**BT_4304 – Glycoside transferase family 4 in Bacteroides thetaiotaomicron [Q89ZS2]**

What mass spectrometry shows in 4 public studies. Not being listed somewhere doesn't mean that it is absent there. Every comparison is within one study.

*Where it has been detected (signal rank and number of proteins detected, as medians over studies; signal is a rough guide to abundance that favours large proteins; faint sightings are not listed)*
  cultured cells (Bacteroides thetaiotaomicron with Agathobacter rectalis) | no. 400 of 2000 (1 study)
  cultured cells | no. 490 of 1900 (4 studies, 450 to 910)

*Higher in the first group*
  Bacteroides thetaiotaomicron VPI-5482 cultures in minimal medium | egg-white protein vs glucose as sole carbon source | 4.3x (n=3)
  Bacteroides thetaiotaomicron VPI-5482 cultures in minimal medium | mucin vs glucose as sole carbon source | 5.6x (n=3)
  Bacteroides thetaiotaomicron VPI-5482 cultures in minimal medium | soy protein vs glucose as sole carbon source | 4.5x (n=3)
  Bacteroides thetaiotaomicron VPI-5482 cultures in minimal medium | yeast protein vs glucose as sole carbon source | 3.3x (n=3)